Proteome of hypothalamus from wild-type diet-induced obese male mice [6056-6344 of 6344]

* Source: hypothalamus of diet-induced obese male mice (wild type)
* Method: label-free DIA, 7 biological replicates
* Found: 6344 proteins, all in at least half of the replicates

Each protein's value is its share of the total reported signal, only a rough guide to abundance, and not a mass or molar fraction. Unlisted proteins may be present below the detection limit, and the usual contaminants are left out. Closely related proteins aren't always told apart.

| gene name | protein name | abundance (ppm) | seen in |
| --- | --- | --- | --- |
| Slc16a3 | Monocarboxylate transporter 4 | 3 | 6/7 |
| Myom2 | Myomesin 2 | 3 | 6/7 |
| Cnot11 | CCR4-NOT transcription complex subunit 11 | 3 | 6/7 |
| Nagpa | N-acetylglucosamine-1-phosphodiester alpha-N-acetylglucosaminidase | 3 | 5/7 |
| Rmdn1 | Regulator of microtubule dynamics protein 1 | 3 | 7/7 |
| Cfap418 | Cilia- and flagella-associated protein 418 | 3 | 7/7 |
| Fhl2 | Four and a half LIM domains protein 2 | 3 | 4/7 |
| Wsb2 | WD repeat and SOCS box-containing protein 2 | 3 | 6/7 |
| Cyp4f13 | Cytochrome P450 CYP4F13 | 3 | 4/7 |
| Adam15 | Disintegrin and metalloproteinase domain-containing protein 15 | 3 | 7/7 |
| Ncf2 | Neutrophil cytosol factor 2 | 2.9 | 5/7 |
| Fut9 | 4-galactosyl-N-acetylglucosaminide 3-alpha-L-fucosyltransferase 9 | 2.9 | 6/7 |
| Ggt5 | Glutathione hydrolase 5 proenzyme | 2.9 | 5/7 |
| Slc20a2 | Sodium-dependent phosphate transporter 2 | 2.9 | 7/7 |
| Ccser2 | Serine-rich coiled-coil domain-containing protein 2 | 2.9 | 5/7 |
| Sdhaf2 | Succinate dehydrogenase assembly factor 2, mitochondrial | 2.9 | 4/7 |
| Mcm3ap | Germinal-center associated nuclear protein | 2.9 | 6/7 |
| Rnf13 | E3 ubiquitin-protein ligase RNF13 | 2.9 | 4/7 |
| Dcn | Decorin | 2.9 | 6/7 |
| Tox2 | HMG box domain-containing protein | 2.9 | 5/7 |
| Cpt1b | Carnitine O-palmitoyltransferase 1, muscle isoform | 2.9 | 6/7 |
| Rnf20 | E3 ubiquitin-protein ligase BRE1A | 2.9 | 7/7 |
| Cggbp1 | CGG triplet repeat-binding protein 1 | 2.9 | 4/7 |
| Atp11b | Isoform of Q6DFW5, Phospholipid-transporting ATPase | 2.9 | 5/7 |
| Pex10 | Peroxisome biogenesis factor 10 | 2.9 | 6/7 |
| Chuk | Inhibitor of nuclear factor kappa-B kinase subunit alpha | 2.9 | 7/7 |
| Scyl3 | Protein-associating with the carboxyl-terminal domain of ezrin | 2.8 | 6/7 |
| Trim21 | Isoform of Q62191, RING-type E3 ubiquitin transferase | 2.8 | 5/7 |
| Dusp22 | Dual specificity protein phosphatase 22 | 2.8 | 4/7 |
| Cox19 | Cytochrome c oxidase assembly protein COX19 | 2.8 | 5/7 |
| Ifitm3 | Interferon-induced transmembrane protein 3 | 2.8 | 6/7 |
| Fhod1 | FH1/FH2 domain-containing protein 1 | 2.8 | 6/7 |
| Slc25a21 | Mitochondrial 2-oxodicarboxylate carrier | 2.8 | 5/7 |
| Thbs1 | Thrombospondin-1 | 2.8 | 6/7 |
| Zfyve9 | Isoform of A2A8R0, Zinc finger FYVE domain-containing protein 9 splice variant Z2.1 | 2.7 | 7/7 |
| Mdga1 | MAM domain-containing glycosylphosphatidylinositol anchor protein 1 | 2.7 | 7/7 |
| Mettl2 | tRNA N(3)-cytidine methyltransferase METTL2 | 2.7 | 7/7 |
| Dicer1 | Endoribonuclease Dicer | 2.7 | 4/7 |
| Ric1 | Guanine nucleotide exchange factor subunit RIC1 | 2.7 | 6/7 |
| Parp9 | Protein mono-ADP-ribosyltransferase PARP9 | 2.7 | 6/7 |
| Plekhf2 | Pleckstrin homology domain-containing family F member 2 | 2.7 | 4/7 |
| Lratd2 | LRAT domain-containing 1 | 2.7 | 4/7 |
| Papln | Papilin | 2.7 | 4/7 |
| Dennd4c | DENN domain-containing protein 4C | 2.7 | 6/7 |
| Pde4dip | Myomegalin | 2.7 | 7/7 |
| Tmf1 | TATA element modulatory factor | 2.7 | 4/7 |
| Oard1 | ADP-ribose glycohydrolase OARD1 | 2.7 | 6/7 |
| Vwf | von Willebrand factor | 2.7 | 6/7 |
| Ppp2r3a | Isoform of B2RXC8, Protein phosphatase 2, regulatory subunit B'', alpha | 2.7 | 4/7 |
| Ptp4a1 | Protein tyrosine phosphatase type IVA 1 | 2.7 | 6/7 |
| Ap4e1 | AP-4 complex subunit epsilon-1 | 2.7 | 4/7 |
| Urb2 | Urb2 domain-containing protein | 2.7 | 5/7 |
| Edem3 | ER degradation-enhancing alpha-mannosidase-like protein 3 | 2.7 | 4/7 |
| Lig3 | DNA ligase 3 | 2.7 | 7/7 |
| Ddx18 | ATP-dependent RNA helicase DDX18 | 2.7 | 6/7 |
| Erlin1 | Erlin-1 | 2.6 | 7/7 |
| Naglu | Alpha-N-acetylglucosaminidase | 2.6 | 5/7 |
| Adrm1 | Proteasomal ubiquitin receptor ADRM1 | 2.6 | 7/7 |
| Tbc1d2b | TBC1 domain family member 2B | 2.6 | 6/7 |
| Tmem126b | Complex I assembly factor TMEM126B, mitochondrial | 2.6 | 6/7 |
| Thbd | Thrombomodulin | 2.6 | 4/7 |
| Arxes1/Arxes2 | Adipocyte-related X-chromosome expressed sequence 1 | 2.6 | 4/7 |
| Gsdmd | Gasdermin-D | 2.6 | 4/7 |
| Dpf1 | Zinc finger protein neuro-d4 | 2.6 | 4/7 |
| Cfp | Properdin | 2.6 | 6/7 |
| Trafd1 | TRAF-type zinc finger domain-containing protein 1 | 2.6 | 5/7 |
| C1ql3 | Complement C1q-like protein 3 | 2.5 | 4/7 |
| Hscb | Isoform of Q8K3A0, Iron-sulfur cluster co-chaperone protein HscB | 2.5 | 6/7 |
| Slc16a7 | Monocarboxylate transporter 2 | 2.5 | 6/7 |
| Fads3 | Fatty acid desaturase 3 | 2.5 | 6/7 |
| Ankrd52 | Serine/threonine-protein phosphatase 6 regulatory ankyrin repeat subunit C | 2.5 | 6/7 |
| Glyctk | Isoform of Q8QZY2, Glycerate kinase | 2.5 | 6/7 |
| Gabra4 | Gamma-aminobutyric acid receptor subunit alpha-4 | 2.5 | 7/7 |
| Kctd17 | Isoform of E0CYQ0, BTB_2 domain-containing protein | 2.5 | 4/7 |
| Inmt | Indolethylamine N-methyltransferase | 2.4 | 6/7 |
| Isy1 | Pre-mRNA-splicing factor ISY1 homolog | 2.4 | 5/7 |
| Abcg4 | ATP-binding cassette subfamily G member 4 | 2.4 | 6/7 |
| Nckap1l | Nck-associated protein 1-like | 2.4 | 7/7 |
| Trmt1 | tRNA (guanine(26)-N(2))-dimethyltransferase | 2.4 | 5/7 |
| Tlcd4 | TLC domain-containing protein 4 | 2.4 | 4/7 |
| Oma1 | Metalloendopeptidase OMA1, mitochondrial | 2.4 | 6/7 |
| Sgcb | Beta-sarcoglycan | 2.4 | 4/7 |
| Ggh | Gamma-glutamyl hydrolase | 2.4 | 7/7 |
| Ppbp | SCY domain-containing protein | 2.4 | 6/7 |
| Gck | Hexokinase-4 | 2.4 | 5/7 |
| Plcg2 | 1-phosphatidylinositol 4,5-bisphosphate phosphodiesterase gamma-2 | 2.4 | 5/7 |
| Rcc1l | RCC1-like G exchanging factor-like protein | 2.4 | 5/7 |
| Zhx2 | Zinc fingers and homeoboxes protein 2 | 2.4 | 5/7 |
| Dcxr | L-xylulose reductase | 2.4 | 7/7 |
| Dysf | Dysferlin | 2.4 | 6/7 |
| Igkv6-32 | Ig-like domain-containing protein | 2.3 | 4/7 |
| Dennd4a | DENN/MADD domain-containing 4A | 2.3 | 5/7 |
| Pafah2 | Platelet-activating factor acetylhydrolase 2, cytoplasmic | 2.3 | 6/7 |
| Gstt2 | Glutathione S-transferase theta-2 | 2.3 | 5/7 |
| Herpud2 | Homocysteine-responsive endoplasmic reticulum-resident ubiquitin-like domain member 2 protein | 2.3 | 6/7 |
| Fmod | Fibromodulin | 2.3 | 4/7 |
| Rnf213 | E3 ubiquitin-protein ligase RNF213 | 2.3 | 7/7 |
| Copz2 | Coatomer subunit zeta-2 | 2.3 | 4/7 |
| Dhrs11 | Dehydrogenase/reductase SDR family member 11 | 2.3 | 6/7 |
| Nbn | Nibrin | 2.3 | 4/7 |
| Nup153 | Nuclear pore complex protein Nup153 | 2.3 | 4/7 |
| Ints1 | Integrator complex subunit 1 | 2.3 | 6/7 |
| Slc35a3 | UDP-N-acetylglucosamine transporter | 2.3 | 4/7 |
| Fgd3 | FYVE, RhoGEF and PH domain-containing protein 3 | 2.2 | 7/7 |
| Pdlim3 | Isoform of O70209, PDZ and LIM domain protein 3 | 2.2 | 5/7 |
| Prcp | Lysosomal Pro-X carboxypeptidase | 2.2 | 7/7 |
| Ralgps2 | Ras-specific guanine nucleotide-releasing factor RalGPS2 | 2.2 | 6/7 |
| MGI:3609248 | UPF0500 protein C1orf216 homolog | 2.2 | 6/7 |
| Chst12 | Carbohydrate sulfotransferase 12 | 2.2 | 4/7 |
| Pan3 | PAN2-PAN3 deadenylation complex subunit Pan3 | 2.2 | 6/7 |
| Zcchc8 | Zinc finger CCHC domain-containing protein 8 | 2.2 | 4/7 |
| Cd59a | CD59A glycoprotein | 2.2 | 5/7 |
| Hltf | Helicase-like transcription factor | 2.2 | 7/7 |
| Islr | Immunoglobulin superfamily containing leucine-rich repeat protein | 2.2 | 6/7 |
| Afm | Afamin | 2.2 | 5/7 |
| Ccnt2 | Cyclin-T2 | 2.2 | 6/7 |
| Alg9 | Alpha-1,2-mannosyltransferase ALG9 | 2.2 | 6/7 |
| Rsf1 | PHD-type domain-containing protein | 2.1 | 5/7 |
| Dpy19l1 | Protein C-mannosyl-transferase DPY19L1 | 2.1 | 6/7 |
| Slc4a1ap | Isoform of E9PX68, FHA domain-containing protein | 2.1 | 6/7 |
| Stxbp2 | Syntaxin-binding protein 2 | 2.1 | 4/7 |
| Nsg1 | Neuronal vesicle trafficking-associated protein 1 | 2.1 | 4/7 |
| Apob | Apolipoprotein B-100 | 2.1 | 6/7 |
| Ppp1r3a | Protein phosphatase 1 regulatory subunit 3A | 2.1 | 4/7 |
| Efemp1 | EGF-containing fibulin-like extracellular matrix protein 1 | 2.1 | 6/7 |
| Fggy | FGGY carbohydrate kinase domain-containing protein | 2.1 | 6/7 |
| Rmdn2 | Regulator of microtubule dynamics protein 2 | 2.1 | 6/7 |
| Ephb3 | Ephrin type-B receptor 3 | 2.1 | 6/7 |
| Gnai3 | Guanine nucleotide-binding protein G(i) subunit alpha-3 | 2.1 | 7/7 |
| Prpf18 | Pre-mRNA-splicing factor 18 | 2.1 | 7/7 |
| Map3k20 | Mitogen-activated protein kinase kinase kinase 20 | 2.1 | 6/7 |
| Carns1 | Carnosine synthase 1 | 2.1 | 4/7 |
| Tp53rkb | EKC/KEOPS complex subunit Tp53rkb | 2 | 6/7 |
| Kif13b | Kinesin family member 13B | 2 | 7/7 |
| Ipo13 | Importin-13 | 2 | 7/7 |
| Znf281 | Zinc finger protein 281 | 2 | 6/7 |
| Myo1e | Unconventional myosin-Ie | 2 | 6/7 |
| Dsp | Desmoplakin | 2 | 5/7 |
| Arl5a | ADP-ribosylation factor-like protein 5A | 2 | 5/7 |
| Tle1 | Transducin-like enhancer protein 1 | 2 | 5/7 |
| Sgcd | Delta-sarcoglycan | 2 | 4/7 |
| Inpp5k | Inositol polyphosphate 5-phosphatase K | 2 | 7/7 |
| Kcnj3 | G protein-activated inward rectifier potassium channel 1 | 1.9 | 7/7 |
| Smg8 | Nonsense-mediated mRNA decay factor SMG8 | 1.9 | 6/7 |
| Ucp3 | Putative mitochondrial transporter UCP3 | 1.9 | 4/7 |
| Tfeb | Transcription factor EB | 1.9 | 6/7 |
| Naa16 | N-alpha-acetyltransferase 16, NatA auxiliary subunit | 1.9 | 6/7 |
| Sp4 | Transcription factor Sp4 | 1.9 | 4/7 |
| Lrrc14 | Leucine-rich repeat-containing protein 14 | 1.9 | 6/7 |
| Ca3 | Carbonic anhydrase 3 | 1.9 | 7/7 |
| Lypd6 | Ly6/PLAUR domain-containing protein 6 | 1.9 | 4/7 |
| Tmbim1 | Protein lifeguard 3 | 1.9 | 4/7 |
| Gtdc1 | tRNA-queuosine alpha-mannosyltransferase | 1.9 | 4/7 |
| Eif4ebp1 | Eukaryotic translation initiation factor 4E-binding protein 1 | 1.9 | 4/7 |
| C9 | Complement component C9 | 1.8 | 4/7 |
| Plekha7 | Pleckstrin homology domain-containing family A member 7 | 1.8 | 4/7 |
| Unk | RING finger protein unkempt homolog | 1.8 | 6/7 |
| Mttp | Microsomal triglyceride transfer protein large subunit | 1.8 | 7/7 |
| Cgnl1 | Cingulin-like protein 1 | 1.8 | 5/7 |
| Rbm7 | RNA-binding protein 7 | 1.8 | 6/7 |
| Pogz | Pogo transposable element with ZNF domain | 1.8 | 7/7 |
| Nat9 | Alpha/beta-tubulin-N-acetyltransferase 9 | 1.8 | 4/7 |
| Ralgapa2 | Ral GTPase-activating protein subunit alpha-2 | 1.8 | 6/7 |
| Ptgr1 | Prostaglandin reductase 1 | 1.8 | 6/7 |
| Inpp4b | Isoform of Q6P1Y8, Phosphatidylinositol-3,4-bisphosphate 4-phosphatase | 1.8 | 6/7 |
| Amy1 | Alpha-amylase 1 | 1.8 | 5/7 |
| Fhl3 | Four and a half LIM domains protein 3 | 1.7 | 6/7 |
| Inpp5d | Phosphatidylinositol 3,4,5-trisphosphate 5-phosphatase 1 | 1.7 | 6/7 |
| Cers2 | Ceramide synthase 2 | 1.7 | 6/7 |
| Spen | Isoform of Q62504, Msx2-interacting protein | 1.7 | 4/7 |
| Gbp2 | Guanylate-binding protein 2 | 1.7 | 5/7 |
| Patj | InaD-like protein | 1.7 | 7/7 |
| Usp6nl | USP6 N-terminal-like protein | 1.7 | 7/7 |
| Apoc4 | Apolipoprotein C-IV | 1.7 | 4/7 |
| Casp6 | Caspase-6 | 1.7 | 5/7 |
| Gng7 | Guanine nucleotide-binding protein G(I)/G(S)/G(O) subunit gamma-7 | 1.7 | 4/7 |
| MGI:2145422 | UPF0415 protein C7orf25 homolog | 1.7 | 4/7 |
| Eif1b | Eukaryotic translation initiation factor 1b | 1.7 | 7/7 |
| Mettl27 | Isoform of Q8BGM4, Methyltransf_25 domain-containing protein | 1.7 | 4/7 |
| MGI:2140466 | Uncharacterized protein C1orf50 homolog | 1.7 | 5/7 |
| Sumf1 | Formylglycine-generating enzyme | 1.7 | 5/7 |
| Akr1c13 | Aldo-keto reductase family 1 member C13 | 1.7 | 6/7 |
| Myo1f | Unconventional myosin-If | 1.7 | 5/7 |
| Gm4788 | Predicted gene 4788 | 1.6 | 4/7 |
| Ehmt1 | Histone-lysine N-methyltransferase EHMT1 | 1.6 | 6/7 |
| Rgp1 | RAB6A-GEF complex partner protein 2 | 1.6 | 5/7 |
| Trim47 | E3 ubiquitin-protein ligase TRIM47 | 1.6 | 4/7 |
| Ddx56 | Probable ATP-dependent RNA helicase DDX56 | 1.6 | 7/7 |
| Tsga10 | Testis-specific gene 10 protein | 1.6 | 4/7 |
| Zc3h4 | Zinc finger CCCH domain-containing protein 4 | 1.5 | 5/7 |
| Pcid2 | PCI domain-containing protein 2 | 1.5 | 6/7 |
| Chdh | Choline dehydrogenase, mitochondrial | 1.5 | 5/7 |
| Nabp2 | SOSS complex subunit B1 | 1.5 | 4/7 |
| C6 | Complement component C6 | 1.5 | 5/7 |
| Kctd3 | BTB/POZ domain-containing protein KCTD3 | 1.5 | 6/7 |
| Ssr3 | Translocon-associated protein subunit gamma | 1.5 | 4/7 |
| Gtf3c3 | General transcription factor IIIC, polypeptide 3 | 1.5 | 5/7 |
| Ifih1 | Interferon-induced helicase C domain-containing protein 1 | 1.4 | 6/7 |
| Cyp4f15 | Isoform of Q99N18, Cyp4f15 protein | 1.4 | 5/7 |
| Abca6 | ATP-binding cassette sub-family A member 6 | 1.4 | 5/7 |
| Phf3 | PHD finger protein 3 | 1.4 | 7/7 |
| Nucks1 | Nuclear ubiquitous casein and cyclin-dependent kinase substrate 1 | 1.4 | 4/7 |
| Dhrs3 | Short-chain dehydrogenase/reductase 3 | 1.4 | 4/7 |
| Poglut3 | Protein O-glucosyltransferase 3 | 1.4 | 7/7 |
| Igfals | Insulin-like growth factor-binding protein complex acid labile subunit | 1.4 | 5/7 |
| Megf9 | Multiple epidermal growth factor-like domains protein 9 | 1.3 | 7/7 |
| Tgfbi | Transforming growth factor-beta-induced protein ig-h3 | 1.3 | 6/7 |
| Cyp2a12 | Cytochrome P450 2A12 | 1.3 | 4/7 |
| Cdk19 | Cyclin-dependent kinase 19 | 1.3 | 4/7 |
| Pcnt | Pericentrin | 1.3 | 4/7 |
| Msrb1 | Methionine-R-sulfoxide reductase B1 | 1.3 | 4/7 |
| Myo9b | Unconventional myosin-IXb | 1.3 | 6/7 |
| Paqr9 | Membrane progesterone receptor epsilon | 1.3 | 5/7 |
| Etv6 | Transcription factor ETV6 | 1.3 | 4/7 |
| Sh3d19 | SH3 domain-containing protein 19 | 1.3 | 7/7 |
| N4bp2l1 | NEDD4-binding protein 2-like 1 | 1.3 | 5/7 |
| Taf5 | Isoform of Q8C092, Transcription initiation factor TFIID subunit 5 | 1.2 | 6/7 |
| Pxmp2 | Peroxisomal membrane protein 2 | 1.2 | 6/7 |
| Uaca | Isoform of Q8CGB3, Uveal autoantigen with coiled-coil domains and ankyrin repeats | 1.2 | 5/7 |
| Ehbp1l1 | Isoform of Q99MS7, EH domain-binding protein 1-like protein 1 | 1.2 | 7/7 |
| Pex12 | Peroxisome assembly protein 12 | 1.2 | 4/7 |
| Ndst1 | Bifunctional heparan sulfate N-deacetylase/N-sulfotransferase 1 | 1.2 | 6/7 |
| Unc45a | Protein unc-45 homolog A | 1.2 | 5/7 |
| Carmil3 | Capping protein, Arp2/3 and myosin-I linker protein 3 | 1.2 | 5/7 |
| Bfar | Bifunctional apoptosis regulator | 1.1 | 5/7 |
| Fndc3b | Fibronectin type III domain-containing protein 3B | 1.1 | 4/7 |
| Rai1 | Retinoic acid-induced protein 1 | 1.1 | 6/7 |
| Tut7 | Terminal uridylyltransferase 7 | 1.1 | 5/7 |
| Ankrd27 | Ankyrin repeat domain-containing protein 27 | 1.1 | 5/7 |
| Soat1 | Sterol O-acyltransferase 1 | 1.1 | 4/7 |
| Ctsc | Dipeptidyl peptidase 1 | 1.1 | 4/7 |
| Csrp2 | Cysteine and glycine-rich protein 2 | 1.1 | 4/7 |
| Serpina10 | Protein Z-dependent protease inhibitor | 1.1 | 6/7 |
| Mcrip2 | MAPK regulated corepressor interacting protein 2 | 1.1 | 4/7 |
| Fam107b | Protein FAM107B | 1.1 | 6/7 |
| Myo7a | Unconventional myosin-VIIa | 1 | 4/7 |
| Epha6 | Ephrin type-A receptor 6 | 1 | 4/7 |
| Arap3 | Arf-GAP with Rho-GAP domain, ANK repeat and PH domain-containing protein 3 | 1 | 4/7 |
| Ipo8 | Importin-8 | 1 | 5/7 |
| Slit1 | Slit homolog 1 protein | 1 | 4/7 |
| Tmtc3 | Protein O-mannosyl-transferase TMTC3 | 1 | 6/7 |
| Carnmt1 | Carnosine N-methyltransferase | 0.99 | 4/7 |
| Aldh1a7 | Aldehyde dehydrogenase, cytosolic 1 | 0.99 | 4/7 |
| Cept1 | Choline/ethanolaminephosphotransferase 1 | 0.93 | 4/7 |
| Mybpc1 | Myosin-binding protein C, slow-type | 0.93 | 5/7 |
| Btbd9 | BTB/POZ domain-containing protein 9 | 0.92 | 4/7 |
| Nmi | N-myc-interactor | 0.9 | 6/7 |
| Lifr | Leukemia inhibitory factor receptor | 0.89 | 5/7 |
| Isoc2b | Isochorismatase domain-containing protein 2B | 0.89 | 4/7 |
| Gnmt | Glycine N-methyltransferase | 0.87 | 6/7 |
| Alg13 | UDP-N-acetylglucosamine transferase subunit ALG13 | 0.87 | 6/7 |
| Lgals9 | Galectin-9 | 0.86 | 4/7 |
| Dtx3l | E3 ubiquitin-protein ligase DTX3L | 0.85 | 5/7 |
| Arg1 | Arginase-1 | 0.84 | 4/7 |
| Rchy1 | RING finger and CHY zinc finger domain-containing protein 1 | 0.81 | 4/7 |
| Tnnt3 | Isoform of Q9QZ47, Troponin T, fast skeletal muscle | 0.81 | 5/7 |
| Syf2 | Pre-mRNA-splicing factor SYF2 | 0.81 | 5/7 |
| Zkscan1 | Zinc finger protein with KRAB and SCAN domains 1 | 0.8 | 4/7 |
| Dner | Delta and Notch-like epidermal growth factor-related receptor | 0.77 | 4/7 |
| Pah | Phenylalanine-4-hydroxylase | 0.75 | 5/7 |
| St7 | Suppressor of tumorigenicity 7 protein | 0.73 | 5/7 |
| Uri1 | Unconventional prefoldin RPB5 interactor | 0.73 | 5/7 |
| Smoc1 | SPARC-related modular calcium-binding protein 1 | 0.72 | 4/7 |
| Pon3 | Serum paraoxonase/lactonase 3 | 0.72 | 5/7 |
| Akr1c14 | Aldo_ket_red domain-containing protein | 0.72 | 4/7 |
| Naalad2 | N-acetylated-alpha-linked acidic dipeptidase 2 | 0.7 | 4/7 |
| Selenof | Selenoprotein F | 0.7 | 4/7 |
| Fiz1 | Flt3-interacting zinc finger protein 1 | 0.69 | 5/7 |
| Hrc | Histidine-rich calcium-binding protein | 0.68 | 4/7 |
| Atp7b | Copper-transporting ATPase 2 | 0.66 | 4/7 |
| Itga4 | Integrin alpha-4 | 0.64 | 4/7 |
| Myot | Myotilin | 0.63 | 4/7 |
| Slc43a1 | Large neutral amino acids transporter small subunit 3 | 0.63 | 4/7 |
| Plekhm2 | Pleckstrin homology domain-containing family M member 2 | 0.62 | 7/7 |
| H3c2 | Histone H3.2 | 0.56 | 6/7 |
| Myom1 | Myomesin-1 | 0.55 | 7/7 |
| Slc25a17 | Peroxisomal membrane protein PMP34 | 0.53 | 4/7 |
| Cyp4a14 | Cytochrome P450 4A14 | 0.47 | 4/7 |
| Tysnd1 | Peroxisomal leader peptide-processing protease | 0.46 | 5/7 |
| Iglc1 | Ig lambda-1 chain C region | 0.44 | 4/7 |
| Gabpb1 | GA-binding protein subunit beta-1 | 0.44 | 5/7 |
| Dcaf13 | DDB1- and CUL4-associated factor 13 | 0.42 | 4/7 |
| Ces1b | Carboxylic ester hydrolase | 0.38 | 4/7 |
| Zfand5 | AN1-type zinc finger protein 5 | 0.34 | 4/7 |
| Svil | Supervillin | 0.3 | 4/7 |
| Cops7b | COP9 signalosome complex subunit 7b | 0.27 | 4/7 |
| Tcf20 | Transcription factor 20 | 0.22 | 4/7 |
| Myl11 | Myosin regulatory light chain 11 | 0.11 | 4/7 |
| Srl | Sarcalumenin | 0.045 | 4/7 |